Title: Homo sapiens HIPK3 (Homeodomain-interacting protein kinase 3)

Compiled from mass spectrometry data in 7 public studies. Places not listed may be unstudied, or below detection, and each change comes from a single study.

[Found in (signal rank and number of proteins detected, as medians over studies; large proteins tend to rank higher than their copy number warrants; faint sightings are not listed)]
- prostate cancer cells	#2800 of 9600 (1 study)

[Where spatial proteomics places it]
- cytosol	NCI-H2009 cells

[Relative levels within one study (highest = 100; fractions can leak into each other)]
- Kasumi-10 cells 100, KOPN-8 cells 93, KARPAS-45 cells 89, MHH-CALL-4 cells 81, down to MOLT-3 cells 36
- fractions of neural stem cells: cytosol 100, whole 2

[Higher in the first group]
- elesclomol with CuCl2 vs vehicle (DMSO) — human HT-1080 fibrosarcoma cells — 1.8× (n=3)
- differentiation day 3 (72 h) vs proliferating myoblasts (day -1) — immortalized human KM155C25 skeletal muscle satellite cells — 1.3× (n=3)
- differentiation day 4 (96 h) vs proliferating myoblasts (day -1) — immortalized human KM155C25 skeletal muscle satellite cells — 1.3× (n=3)

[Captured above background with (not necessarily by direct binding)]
- V5-CT45 pull-down vs V5 alone — anti-V5 pull-downs from human OVCAR5 ovarian cancer cells — quantified only in OVCAR5 V5-CT45 (n=3)